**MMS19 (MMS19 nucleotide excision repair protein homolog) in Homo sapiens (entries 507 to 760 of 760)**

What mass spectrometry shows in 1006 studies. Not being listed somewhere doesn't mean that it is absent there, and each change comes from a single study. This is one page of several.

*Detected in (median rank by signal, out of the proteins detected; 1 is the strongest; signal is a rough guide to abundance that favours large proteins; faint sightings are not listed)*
- prostate cancer cells  no. 3300 of 8400 (2 studies, 2900 to 3700)
- astrocytes  no. 2700 of 5600 (1 study)
- monocyte-derived mature dendritic cells  no. 2300 of 3900 (1 study)
- peripheral blood leukocytes  no. 2300 of 4100 (1 study)
- acute myeloid leukemia cells  no. 2400 of 4300 (1 study)
- microglia  no. 3100 of 7200 (1 study)
- SW620 cells  no. 2900 of 6500 (5 studies, 1300 to 3400)
- HFFF-TERT fibroblasts (Homo sapiens with Human betaherpesvirus 5)  no. 3100 of 7000 (2 studies, 3000 to 3100)
- fibroblasts (Homo sapiens with Murine respirovirus)  no. 3100 of 7300 (1 study)
- trophectoderm stem cells  no. 2000 of 3000 (1 study)
- PNT1A cells  no. 2700 of 5300 (1 study)
- iPSC-derived astrocytes  no. 3000 of 6800 (4 studies, 1600 to 3300)
- kidney  no. 2600 of 5200 (2 studies, 2000 to 3300)
- craniopharyngioma  no. 2200 of 3600 (1 study)
- synovial membrane  no. 3100 of 7000 (1 study)
- liver metastasis  no. 3100 of 7000 (1 study)
- conventional CD4+ T cells  no. 2000 of 3000 (1 study)
- adipocytes  no. 2300 of 3700 (2 studies, 1700 to 2900)
- OE19 cells  no. 2100 of 3200 (1 study)
- dermal fibroblasts  no. 2900 of 5800 (7 studies, 1700 to 4100)
- thymus  no. 2100 of 3100 (1 study)
- gingival fibroblasts (Homo sapiens with Human alphaherpesvirus 1)  no. 2700 of 5200 (1 study)
- SK-OV-3 cells  no. 2600 of 4900 (2 studies, 2400 to 2800)
- regulatory T cells  no. 2100 of 3100 (1 study)
- pancreatic tumor  no. 3400 of 8200 (2 studies, 2800 to 4100)
- fibroblasts  no. 3200 of 7000 (4 studies, 1500 to 3300)
- monocyte-derived mature dendritic cells (Homo sapiens with Human alphaherpesvirus 1)  no. 2400 of 3900 (1 study)
- astrocytes (Homo sapiens with Severe acute respiratory syndrome coronavirus 2)  no. 2900 of 5600 (1 study)
- Calu-3 cells  no. 3300 of 7400 (2 studies, 2600 to 4000)
- AGS cells  no. 3100 of 6400 (2 studies, 2600 to 3500)
- colon goblet cells  no. 3200 of 6800 (1 study)
- NLF cells  no. 2300 of 3600 (1 study)
- LPS141 cells  no. 3100 of 6600 (1 study)
- SW48 cells  no. 2200 of 3400 (1 study)
- SK-N-SH cells  no. 2200 of 3300 (1 study)
- transplanted colon organoids  no. 2700 of 4700 (1 study)
- macrophages  no. 2400 of 3600 (2 studies, 2100 to 2600)
- cancer cell lines  no. 3300 of 6900 (2 studies, 1900 to 4700)
- liver  no. 2800 of 5000 (8 studies, middle half 2200 to 3200)
- skin  no. 2800 of 5000 (4 studies, 2100 to 3400)
- colon mucosa  no. 2800 of 4900 (1 study)
- neural progenitor cells  no. 3400 of 7300 (3 studies, 2200 to 4600)
- AMO-1 cells  no. 2900 of 5300 (1 study)
- HK-2 cells (Homo sapiens with Severe acute respiratory syndrome coronavirus 2)  no. 2600 of 4300 (1 study)
- testis  no. 3000 of 5700 (1 study)
- HPNE cells  no. 2800 of 4900 (1 study)
- blastocyst  no. 3000 of 5800 (1 study)
- peripheral blood mononuclear cells  no. 3100 of 6100 (4 studies, 1300 to 3700)
- CD4+ T cells  no. 3500 of 7700 (2 studies, 3000 to 4000)
- high-grade glioma  no. 2700 of 4600 (1 study)
- iPSC-derived midbrain progenitor cells  no. 3300 of 6700 (1 study)
- KM12SM cells  no. 3300 of 6700 (1 study)
- KCNR cells  no. 3700 of 8700 (1 study)
- telencephalic organoids  no. 3100 of 5900 (1 study)
- cerebral cortex  no. 3000 of 5500 (4 studies, 2400 to 4700)
- cerebellum  no. 2500 of 3700 (4 studies, 1700 to 2600)
- parietal cortex  no. 2500 of 3700 (1 study)
- temporal cortex  no. 2800 of 4800 (2 studies, 2700 to 2900)
- astrocytes (Homo sapiens with Human immunodeficiency virus 1 with Severe acute respiratory syndrome coronavirus 2)  no. 3000 of 5600 (1 study)
- pancreatic islets  no. 3100 of 5800 (2 studies)
- exocrine pancreas parenchyma  no. 3100 of 5900 (1 study)
- CD4+CCR6+ T cells  no. 2900 of 5000 (1 study)
- brain organoids (Homo sapiens with Oropouche virus)  no. 3000 of 5200 (1 study)
- jejunal mucosa  no. 3300 of 6400 (1 study)
- myocardium  no. 3200 of 6000 (1 study)
- KM12C cells  no. 3400 of 6800 (1 study)
- intracellular in epithelial cells (Pseudomonas aeruginosa with Homo sapiens)  no. 2700 of 4200 (1 study)
- HSMM-C3 cells  no. 2700 of 4100 (1 study)
- HPAF-II cells  no. 2900 of 4900 (1 study)
- pancreas  no. 3300 of 6300 (2 studies, 3100 to 3600)
- SK-N-SH cells (Homo sapiens with Severe acute respiratory syndrome coronavirus 2)  no. 2900 of 4600 (1 study)
- hepatocytes  no. 2800 of 4600 (4 studies, 2200 to 3500)
- EBC-1 cells  no. 3500 of 7100 (1 study)
- bronchoalveolar lavage fluid  no. 2900 of 4600 (1 study)
- proximal tubular epithelial cells  no. 3400 of 6400 (1 study)
- interventricular septum  no. 3100 of 5400 (1 study)
- endometrium  no. 2700 of 4000 (1 study)
- T-ALL cells  no. 3700 of 7500 (1 study)
- colon cancer cells  no. 3400 of 6100 (1 study)
- kidney tubulointerstitium  no. 3500 of 6800 (1 study)
- valve interstitial cells  no. 3800 of 7600 (1 study)
- A375R cells  no. 3300 of 5600 (1 study)
- renal proximal tubular epithelial cells (Homo sapiens with BK polyomavirus)  no. 3800 of 7500 (1 study)
- breast  no. 3600 of 6600 (2 studies, 3000 to 4200)
- colon  no. 2900 of 4400 (6 studies, 1600 to 3400)
- LGG275 astrocytoma cells  no. 3200 of 5300 (1 study)
- jejunal enterocytes  no. 3500 of 6200 (1 study)
- urinary bladder  no. 3000 of 4600 (1 study)
- patient-derived glioblastoma cells  no. 2800 of 4100 (1 study)
- embryoid bodies  no. 3800 of 7200 (1 study)
- pancreatic neuroendocrine neoplasm  no. 3700 of 7000 (1 study)
- neutrophils  no. 3200 of 5000 (1 study)
- skull  no. 3200 of 5100 (1 study)
- stem cell-derived islets  no. 3100 of 4700 (1 study)
- exocrine pancreas  no. 3700 of 6700 (1 study)
- Hs 578T cells  no. 3500 of 5800 (1 study)
- OV231 cells  no. 3900 of 7200 (1 study)
- renal proximal tubular epithelial cells  no. 4000 of 7500 (1 study)
- HK-2 cells  no. 3100 of 4600 (2 studies, 3000 to 3200)
- colorectal tumor  no. 3600 of 6100 (3 studies, 1900 to 5000)
- right atrium  no. 3300 of 5200 (1 study)
- ERα-CALUX cells  no. 3200 of 4700 (1 study)
- blood neutrophils  no. 3200 of 4500 (2 studies, 2800 to 3500)
- anterior lens capsule  no. 3500 of 5500 (1 study)
- urothelial cells (Homo sapiens with BK polyomavirus)  no. 4100 of 7500 (1 study)
- urothelial cells  no. 4100 of 7500 (1 study)
- mammary xenograft tumor (Homo sapiens with Mus musculus)  no. 4300 of 8100 (1 study)
- pancreatic stroma  no. 3600 of 5300 (1 study)
- liver spheroids  no. 3800 of 5900 (1 study)
- iPSC-derived midbrain dopaminergic neurons  no. 4100 of 6800 (2 studies, 3200 to 5000)
- KM12L4a cells  no. 3800 of 5600 (1 study)
- BT-20 cells  no. 4600 of 8100 (1 study)
- articular chondrocytes  no. 4300 of 7200 (1 study)
- skin tumor  no. 4100 of 6500 (1 study)
- HaCaT cells (Homo sapiens with Human alphaherpesvirus 1)  no. 3900 of 5800 (1 study)
- left ventricle  no. 4000 of 6200 (3 studies, 2500 to 4700)
- luminal progenitor cells  no. 3900 of 5800 (1 study)
- N/TERT-1 keratinocytes  no. 4300 of 6900 (1 study)
- double-positive cells  no. 3900 of 5800 (1 study)
- fibroblasts (Homo sapiens with Human betaherpesvirus 5)  no. 4300 of 6900 (1 study)
- thoracic aorta  no. 4400 of 6800 (1 study)
- KM12 cells  no. 4500 of 6700 (1 study)
- tumor  no. 4300 of 6200 (1 study)
- MD55A3 cells  no. 4800 of 7700 (1 study)
- KBM-7 cells  no. 4900 of 7500 (1 study)
- iPSC-derived dopaminergic neurons  no. 5300 of 8800 (1 study)

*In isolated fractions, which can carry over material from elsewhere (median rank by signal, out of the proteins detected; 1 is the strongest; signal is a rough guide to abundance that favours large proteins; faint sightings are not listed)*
- MDA-MB-231 cells, sheddome supernatant  no. 180 of 2100 (1 study)
- SHEP21N cells, membranes  no. 250 of 3200 (1 study)
- iPSC-derived cortical neurons, insoluble fraction  no. 350 of 3200 (1 study)
- PC-3 cells, extracellular vesicles  no. 580 of 3600 (1 study)
- HEK293 cells, cytosol  no. 610 of 3500 (1 study)
- fibroblasts, cytosol (Homo sapiens with Murine respirovirus)  no. 900 of 5900 (1 study)
- fibroblasts, cytosol  no. 920 of 6100 (1 study)
- naive pluripotent stem cells, chromatin  no. 900 of 5600 (1 study)
- fetal cortex cerebroids, insoluble extracellular matrix fraction  no. 620 of 2500 (1 study)
- HEK293T cells, FUS droplets  no. 620 of 2400 (1 study)
- IMR-90 cells, insoluble fraction  no. 1200 of 7300 (1 study)
- HEK293 cells, polysome fractions 9-10  no. 800 of 2900 (1 study)
- EBV B lymphoblastoid cells, cell surface  no. 810 of 2700 (1 study)
- HCT116 cells, cytoplasm  no. 930 of 3200 (1 study)
- H1299 cells, nuclear inclusions  no. 990 of 3300 (1 study)
- K562 cells, NP-40-soluble fraction  no. 1300 of 5400 (1 study)
- brain white matter, myelin  no. 1400 of 4600 (1 study)
- metastatic melanoma tissue, extracellular vesicles  no. 1600 of 6000 (1 study)
- cerebral cortex, microvessels  no. 1600 of 6100 (1 study)
- foreskin fibroblasts, cytoplasm  no. 1700 of 5900 (1 study)
- angular gyrus, sarkosyl-insoluble fraction  no. 2200 of 7500 (1 study)

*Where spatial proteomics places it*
- cytosol  U2OS cells, Flp-In 293 cells, HEK293 cells, SGBS preadipocytes, THP-1 cells, iPSC-CMs, CFBE41o- cells, A549 cells

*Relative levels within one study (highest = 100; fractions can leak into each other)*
- T47D cells 100, HCC1143 cells 80, CAL-51 cells 74, MDA-MB-157 cells 74, down to BT-20 cells 50
- MDA-MB-231 cells 100, MDA-MB-453 cells 79, HCC1599 cells 76, SUM185PE cells 71, down to HCC1937 cells 44
- liver sinusoidal endothelial cells 100, hepatic stellate cells 68, Kupffer cells 13, hepatocytes 11
- RKO cells 100, induced pluripotent stem cells 51, HT-29 cells 31
- Kasumi-1 cells 100, U-937 cells 78, HL-60 cells 74, SET-2 cells 72, down to MM1 cells 22
- A375 cells 100, SK-MEL-1 cells 97, RPMI-7951 cells 69, SH-4 cells 54, down to SK-MEL-3 cells 40
- PEER cells 100, BE-13 cells 88, NALM-6 cells 82, MOLT-16 cells 76, down to COG-LL-319h cells 45
- COR-L24 cells 100, TT cells 75, KYSE-270 cells 29, SU.86.86 cells 26
- SK-MEL-2 cells 100, NCI-H2030 cells 99, SK-MEL-147 cells 85, MCF7 cells 81, down to K562 cells 42
- Panc 10.05 cells 100, PANC-1 cells 88, MIA PaCa-2 cells 84, SW1990 cells 71, down to AsPC-1 cells 40
- A2780 cells 100, CaOV3 cells 92, IGROV1 cells 90, ES-2 cells 88, down to SK-OV-3 cells 44
- fractions of neural stem cells: cytosol 100, whole 85, nucleus 30
- fractions of HEK293T cells: microsomes 100, SEC61b-positive ER membrane vesicles 45, whole 42
- fractions of MDA-MB-231 cells: blebbisomes 100, small extracellular vesicles 97, motile vesicles 73, large extracellular vesicles 36

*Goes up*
- adrenocortical tumour vs normal adrenal tissue, in adrenal gland tissue from children: 1.5× (n=32)
- triple-negative breast tumor vs matched adjacent non-tumor tissue, in surgically resected breast tissue from patients with triple-negative breast cancer: 1.7× (n=9)
- SARS-CoV-2 infection (24 h) vs mock, in human Calu-3 cells: 1.3× (n=3)
- 96 h after BCR stimulation vs before stimulation, in primary chronic lymphocytic leukemia B cells from peripheral blood of patients, cultured ex vivo: 1.5× (n=6)
- primary colorectal cancer tumour vs normal colon tissue, in formalin-fixed paraffin-embedded tissue from colorectal cancer patients: 1.8× (n=16)
- heat shock vs control, in crude chromatin fraction of human HEK293 cells: 2.6× (n=3)
- heat shock followed by recovery vs control, in crude chromatin fraction of human HEK293 cells: 2.1× (n=3)
- MG132 vs DMSO in cysteine-free medium, in human HEK293T cells: 2.1× (n=4)
- day 2 vs day 0 of neuronal differentiation, in H9 human embryonic stem cells differentiating into induced neurons by NGN2 induction: 1.3× (n=2)
- hypoxia (1% O2, 48 h) then 5-day normoxic recovery vs normoxia at day 25, in iPSC-derived kidney organoids at day 25 of differentiation: 1.9× (n=4)
- hepatocellular carcinoma tumor vs adjacent non-tumor tissue, in liver tissue from patients with hepatocellular carcinoma: 2× (n=124)
- IGF1 supplementation vs none, day 7 of differentiation, in primary human myotubes differentiated in culture from skeletal muscle myoblasts in serum-free medium: 2.2× (n=4)
- acinar cell carcinoma vs normal, in formalin-fixed paraffin-embedded pancreas tissue from people: 1.8× (n=9)
- pancreatoblastoma vs normal, in formalin-fixed paraffin-embedded pancreas tissue from people: 2.8× (n=9)
- pancreatic ductal adenocarcinoma vs normal, in formalin-fixed paraffin-embedded pancreas tissue from people: 2.5× (n=9)

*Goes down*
- 22Rv1 prostate cancer cells vs benign RWPE-1 cells, both in MEM, in human 22Rv1 prostate cancer cells vs human RWPE-1 benign prostate epithelial cells: 2.5× (n=3)
- term vs second trimester gestation, in extracellular vesicles isolated from human amniotic fluid: 1.7× (n=6)
- day 25 vs day 0 of differentiation, in human cerebral organoids derived from stem cells: 1.4× (n=4)
- day 43 vs day 0 of differentiation, in human cerebral organoids derived from stem cells: 1.4× (n=4)
- 30 days of differentiation vs undifferentiated stem cells, in human neocortex-derived neuroepithelial stem cell cultures: 1.7× (n=3)
- 60 days of differentiation vs undifferentiated stem cells, in human neocortex-derived neuroepithelial stem cell cultures: 1.8× (n=3)
- 120 days of differentiation vs undifferentiated stem cells, in human neocortex-derived neuroepithelial stem cell cultures: 2.2× (n=2)
- indisulam (24 h) vs DMSO, in human HCT116 cells: 1.5× (n=6)
- CSC-enriched spheroids in serum-free 3D culture vs adherent parental cells in serum-containing medium, in human HCT116 colorectal cancer cells: 2.2× (n=3)
- day 7 vs day 0 of differentiation, in human imBMEP-A immortalized bone marrow erythroid progenitor cells: 4.6× (n=8)
- induced hepatocytes vs iPSCs, both control, in induced hepatocytes differentiated from human iPSCs in culture vs human induced pluripotent stem cells: 1.6× (n=5)
- day 40 neurons vs undifferentiated iPSCs, in human iPSC-derived NGN2-induced glial-free excitatory neurons (igNeurons) differentiated from iPSCs: 1.7× (n=3)
- day 4 of differentiation vs day 0 iPSCs, in human Ff-I01 iPSCs differentiated into hepatocyte-like cells in 2D culture: 1.4× (n=2)
- day 7 of differentiation vs day 0 iPSCs, in human Ff-I01 iPSCs differentiated into hepatocyte-like cells in 2D culture: 2.2× (n=3)
- day 9 of differentiation vs day 0 iPSCs, in human Ff-I01 iPSCs differentiated into hepatocyte-like cells in 2D culture: 2.2× (n=3)
- day 11 of differentiation vs day 0 iPSCs, in human Ff-I01 iPSCs differentiated into hepatocyte-like cells in 2D culture: 2.5× (n=3); this study has 3 more such comparisons
- apical-out suspension culture vs Matrigel culture, both in differentiation medium for 6 days, in human jejunal enteroids derived from adult stem cells: 2.1× (n=4)
- aortic valve stenosis vs mitral valve regurgitation, in left ventricular myocardial tissue of human adults: 1.6× (n=17)
- LNCaP prostate cancer cells vs benign RWPE-1 cells, both in MEM, in human LNCaP prostate cancer cells vs human RWPE-1 benign prostate epithelial cells: 2.6× (n=3)
- tamoxifen-resistant (TAMR) vs parental, both serum-starved and unstimulated, in human MCF7 breast cancer cells: 1.5× (n=3)
- radioresistant vs parental (radiosensitive), in human MDA-MB-231 triple-negative breast cancer cells: 1.5× (n=3)
- differentiation medium vs proliferation medium, in immortalized human skeletal muscle cells (7304.1 line) in differentiation medium vs immortalized human skeletal muscle cells (7304.1 line) in proliferation medium: 1.5× (n=3)
- retinoic acid (7 days) vs vehicle, in human SH-SY5Y neuroblastoma cells: 1.6× (n=3)
- retinoic acid in 3% FBS for 6 days vs undifferentiated, in human SH-SY5Y neuroblastoma cells: 1.7× (n=3)
- oxaliplatin vs untreated, both with OGT knockdown, in human SW620 colorectal cancer cells: 4.2× (n=3)
- TNF plus cycloheximide (24 h) vs before treatment, in culture supernatant of human THP-1 cells: quantified only in 0 h (n=4)

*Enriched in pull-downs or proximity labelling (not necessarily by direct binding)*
- FLAG-RSK3 pull-down vs empty FLAG vector pull-down, in anti-FLAG pull-downs from human 293GP cells: quantified only in FLAG-RSK3 (n=3)
- 3xFLAG-AMBRA1 pull-down vs 3xFLAG alone, in anti-FLAG pull-downs from human BT-12 atypical teratoid rhabdoid tumor cells: 4.8× (n=5)
- 3xFLAG-AMBRA1 pull-down vs 3xFLAG alone, both with pevonedistat, in anti-FLAG pull-downs from human BT-16 atypical teratoid rhabdoid tumor cells: 2.2× (n=5)
- GFP-ERCC1 R156W pull-down vs GFP alone, untreated, in anti-GFP pull-downs from human ERCC1-deficient cells expressing GFP constructs: 2.2× (n=4)
- GFP-ERCC1 R156W pull-down vs GFP alone, after UV, in anti-GFP pull-downs from human ERCC1-deficient cells expressing GFP constructs: 2.4× (n=4)
- EZH2 pull-down vs IgG control, in anti-EZH2 pull-downs from human DIPG007 diffuse midline glioma cells vs anti-IgG control pull-downs from human DIPG007 diffuse midline glioma cells: quantified only in EZH2 IP (n=3)
- mEGFP-STXBP5 VAMP-like domain pull-down vs mEGFP alone, in GFP-nanobody pull-downs from human endothelial cells expressing mEGFP-tagged proteins: quantified only in VLD pull-down (n=3)
- wild-type Sec61b pull-down vs control pull-down, in Sec61b pull-downs from human HEK293 cells: quantified only in Sec61b WT (n=2)
- wild-type Sec61b pull-down with ER stress-inducing drug vs control pull-down, in Sec61b pull-downs from human HEK293 cells: quantified only in Sec61b WT + drug (n=2)
- FLAG-PYROXD1 pull-down vs parental control, without NADP+, in anti-FLAG immunoprecipitates from human HEK293 cells expressing FLAG-PYROXD1 vs anti-FLAG immunoprecipitates from human HEK293 cells (parental): 32× (n=3)
- FLAG-PYROXD1 pull-down vs parental control, with NADP+, in anti-FLAG immunoprecipitates from human HEK293 cells expressing FLAG-PYROXD1 vs anti-FLAG immunoprecipitates from human HEK293 cells (parental): 43× (n=3)
- wild-type GCase pull-down vs empty vector control, in anti-FLAG pull-downs from human Flp-In T-REx HEK293 cells inducibly expressing V5-FLAG-tagged GCase or empty vector: 3.3× (n=2)
- SLC6A8 wild-type pull-down vs GFP alone, in Strep-Tactin pull-downs from human HEK293 Jump-In cells expressing Strep-HA tagged bait: 8.6× (n=2)
- Halo-SAP25 1-200 pull-down vs Halo alone, in Halo-tag affinity purifications from transiently transfected human 293T cells: quantified only in SAP25 1-200 (n=2)
- Halo-SAP25 del110-119 pull-down vs Halo alone, in Halo-tag affinity purifications from transiently transfected human 293T cells: quantified only in SAP25 del110-119 (n=3)
- TwinStrep-AMPK alpha1 pull-down vs vector control pull-down, in Strep affinity pull-downs from human HEK293T cells: 3.9× (n=3)
- FAM134C homodimer pull-down vs Venus fragments alone, in anti-GFP pull-downs from human HEK293T cells transiently expressing split-Venus fragments: quantified only in FAM134C homodimer (n=3)
- wild-type TTP-APEX2 pull-down vs GFP-APEX2 control, in streptavidin pull-downs of APEX2-labelled proteins from doxycycline-induced human HEK293T cells expressing APEX2 fusion constructs: 2.4× (n=3)
- EGFP-SEPT6 with RID-CA pull-down vs empty vector control, in anti-EGFP pull-downs from human HEK293T cells: quantified only in SEPT6 + RID-CA (n=3)
- HBc-HA pull-down vs empty vector control pull-down, in anti-HA pull-downs from human HepG2-NTCP cells transfected with empty vector or HA-tagged hepatitis B virus core protein: quantified only in HBc-HA (n=3)
- EV RNA-tagged pull-down vs control, 3 h co-incubation, in RNA-binding protein pull-downs from human Jurkat T cells co-incubated with EVs from RBE cells: 3.3× (n=3)
- MYB ChIP vs IgG ChIP, both DMSO-treated, in ChIP pull-downs of crosslinked chromatin from human Jurkat cells: 2.1× (n=4)
- MYB ChIP vs IgG ChIP, both dTAG-treated, in ChIP pull-downs of crosslinked chromatin from human Jurkat cells: 2.5× (n=4)
- Flag-UBL3 pull-down vs Flag empty vector, in anti-FLAG pull-downs from human MDA-MB-231 cells: 7.4× (n=3)
- HSP27 immunoprecipitation vs beads-only control, in anti-HSP27 immunoprecipitations from human PC-3 prostate cancer cells: 4× (n=3)
- APEX2-CCNF biotinylation with biotin-phenol vs without biotin-phenol, in streptavidin pull-downs from human SH-SY5Y cells stably expressing myc-APEX2-CCNF: 3.7× (n=3)
- HA-FLAG-CCNF pull-down vs HA-FLAG-TBC1D7 pull-down, in anti-HA pull-downs from human SH-SY5Y cells stably expressing HA-FLAG-tagged proteins: 43× (n=3)
- SLAP-Flag pull-down vs control pull-down, in anti-Flag pull-downs from human SW620 colorectal cancer cells: 2.9× (n=3)
- YFP-PML pull-down vs wild-type control pull-down, both untreated, in anti-GFP nanobody pull-downs from nuclear extracts of human U2OS cells: quantified only in YFP-PML untreated (n=4)
- YFP-PML pull-down vs wild-type control pull-down, both treated with 1 uM arsenic for 2 h, in anti-GFP nanobody pull-downs from nuclear extracts of human U2OS cells: quantified only in YFP-PML arsenic (n=4)
- G3BP1-APEX vs NES-APEX pull-down, both with QUMA-1 and arsenate stress, in streptavidin pull-downs of APEX-biotinylated proteins from tetracycline-induced human U2OS cells under sodium arsenate stress: 2.1× (n=4)

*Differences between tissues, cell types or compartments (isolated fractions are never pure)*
- nucleus vs cytosol, resting cells, in Homo sapiens CD4+ T cells: 5.2× lower (n=3)
- membrane/organelle fraction vs cytosol, resting cells, in Homo sapiens CD4+ T cells: 3.8× lower (n=3)
- supermeres vs extracellular vesicle pellet, 2D culture, in conditioned medium of human DiFi colorectal cancer cells: quantified only in EV pellet 2D (n=3)
- supermeres vs extracellular vesicle pellet, 3D culture, in conditioned medium of human DiFi colorectal cancer cells: quantified only in EV pellet 3D (n=3)
- nuclear vs cytoplasmic fraction, mock-infected, in Homo sapiens foreskin fibroblasts: 6× lower (n=3)
- microsomes vs cell lysate, in human HEK293T cells expressing cleavable epitope-tagged SEC61b: 2.4× higher (n=3)
- hepatic stellate cells vs hepatocytes, in Homo sapiens: 6× higher (n=3)
- neurites vs somata, wild-type ZNF804A, in Homo sapiens iPSC-derived cortical neurons: 1.6× higher (n=5)
- KURAMOCHI vs NIHOVCAR3 cells, in Homo sapiens: 1.6× lower (n=6)
- KURAMOCHI vs CAOV3 cells, in Homo sapiens: 1.6× lower (n=6)
- liver sinusoidal endothelial cells vs hepatocytes, in Homo sapiens: 8.8× higher (n=3)
- MCF-7 vs HEK293 cells, in Homo sapiens: 1.7× lower (n=3)
- nucleus vs whole cell input, in human neural stem cells: 2.7× lower (n=4)
- nucleus vs cytosol, in human neural stem cells: 3.2× lower (n=4)
- RKO cells vs iPSCs, in Homo sapiens: 2× higher (n=3)
- skull vs pelvis, in Homo sapiens: 1.7× lower (n=15)
- extruded nanovesicles vs whole cell lysate, in Homo sapiens trophectoderm stem cells: 2.7× higher (n=5)
- extracellular vesicles vs whole cell lysate, in Homo sapiens trophectoderm stem cells: 1.6× higher (n=6)

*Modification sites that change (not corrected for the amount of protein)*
- S1027 phosphorylation (Q96T76): USP7 inhibitor (4 h) vs untreated, in human retinal pigment epithelial cells: 1.9× higher (n=2)
- S1030 phosphorylation (Q96T76): vvDD-IL2 vaccinia virus infection vs mock, in human PANC-1 pancreatic carcinoma cells: 2× lower (n=4)